LOC100806160 EF-hand domain-containing protein, Glycine max

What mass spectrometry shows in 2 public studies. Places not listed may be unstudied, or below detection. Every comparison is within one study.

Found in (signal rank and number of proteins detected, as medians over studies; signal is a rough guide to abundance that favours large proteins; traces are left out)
* root | rank 2900 of 5500 (1 study)
* leaf | rank 4000 of 7200 (1 study)

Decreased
* roots including hypocotyl of 4-day-old soybean seedlings, cultivar Enrei; flooding (2 days) vs non-flooded, in wild type: 2.2x (n=3)
* roots including hypocotyl of 4-day-old soybean seedlings, flooding-tolerant mutant line; flooding (2 days) vs non-flooded, in mutant line: 2.9x (n=3)